Cilia- and flagella-associated protein 100 (CFAP100) in Homo sapiens

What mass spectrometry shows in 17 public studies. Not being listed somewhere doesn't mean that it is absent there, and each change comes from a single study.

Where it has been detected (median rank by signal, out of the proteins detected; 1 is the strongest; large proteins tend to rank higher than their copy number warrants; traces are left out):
- coronary artery smooth muscle cells; #300 of 3800 (1 study)
- WM239A cells; #2400 of 7200 (1 study)
- sperm; #2200 of 5000 (4 studies, 1500 to 3000)
- nasal epithelium ALI culture; #2800 of 4300 (1 study)
- nasal epithelium ALI culture (Homo sapiens with Severe acute respiratory syndrome coronavirus 2); #2900 of 4300 (1 study)
- HaCaT cells (Homo sapiens with Human alphaherpesvirus 1); #4000 of 5800 (1 study)

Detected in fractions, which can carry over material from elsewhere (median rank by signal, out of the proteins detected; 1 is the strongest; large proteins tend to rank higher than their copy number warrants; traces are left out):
- K562 cells, lysosomes; #970 of 3700 (1 study)

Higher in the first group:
- ancestral SARS-CoV-2 (3 days) vs UV-inactivated ancestral virus, in human Calu-3 lung adenocarcinoma cells: 1.6× (n=3)
- alpha variant SARS-CoV-2 (3 days) vs not infected, in human Calu-3 lung adenocarcinoma cells: 1.7× (n=3)
- ancestral SARS-CoV-2 (7 days) vs UV-inactivated ancestral virus, in human Calu-3 lung adenocarcinoma cells: 1.4× (n=3)
- covalent PIN1 inhibitor CL41 vs DMSO, in cultured human cells: 1.6× (n=2)
- covalent PIN1 inhibitor CL74 vs DMSO, in cultured human cells: 1.4× (n=2)
- LYSET knockout vs wild type, in lysosomes purified from human HEK293T cells: 6.6× (n=3)
- ATP6V1E1 knockdown vs non-targeting control, in lysosomes isolated by Lyso-IP from human K562 CRISPRi cells (total lysosomal extract): 3.7× (n=3)
- MEK inhibitor (72 h) vs DMSO, in human high-grade serous ovarian cancer cells: 2× (n=3)
- 500 nM brequinar (7 days) vs DMSO, in human PaTu-8902 pancreatic cancer cells: 1.4× (n=3)
- 5 uM brequinar (7 days) vs DMSO, in human PaTu-8902 pancreatic cancer cells: 2.4× (n=3)

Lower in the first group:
- IFN-γ (24 h) vs no IFN-γ, both with PTP4A1 siRNA, in human NCI-H1944 lung adenocarcinoma cells: 1.9× (n=3)

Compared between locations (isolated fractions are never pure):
- hiPS cells vs HEK293 cells, both carrying inducible KRAB-dCas9, in Homo sapiens: quantified only in HEK293 (n=3)
- extracellular vesicle fraction vs soluble factor fraction, in serum-free conditioned medium of human MRC5 lung fibroblasts: 5.2× lower (n=5)